# Cavia porcellus EIF4G2 Eukaryotic translation initiation factor 4 gamma 2

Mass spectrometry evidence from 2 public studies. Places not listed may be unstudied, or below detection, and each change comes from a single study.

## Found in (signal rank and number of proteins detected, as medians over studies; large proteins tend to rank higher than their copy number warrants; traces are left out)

sclera; #630 of 6100 (1 study)
choroid; #720 of 6700 (1 study)
retina; #770 of 6600 (1 study)

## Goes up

aortic constriction plus isoproterenol heart failure vs sham control [left ventricle free wall of guinea pig hearts]: 1.4× (n=4)